## TCDM_00673 (Uncharacterized protein) in Trypanosoma cruzi

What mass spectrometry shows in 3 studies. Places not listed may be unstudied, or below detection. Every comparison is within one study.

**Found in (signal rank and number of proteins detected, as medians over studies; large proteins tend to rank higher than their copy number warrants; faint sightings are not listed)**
cultured cells | no. 610 of 3200 (3 studies, 400 to 880)
cultured cells (Trypanosoma cruzi with Rattus norvegicus) | no. 1100 of 3100 (1 study)
cultured cells | no. 1000 of 1900 (1 study)

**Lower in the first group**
metacyclic trypomastigotes vs epimastigotes — Trypanosoma cruzi Sylvio X10 metacyclic trypomastigotes purified from culture vs Trypanosoma cruzi Sylvio X10 epimastigotes from axenic culture — 1.5x (n=4)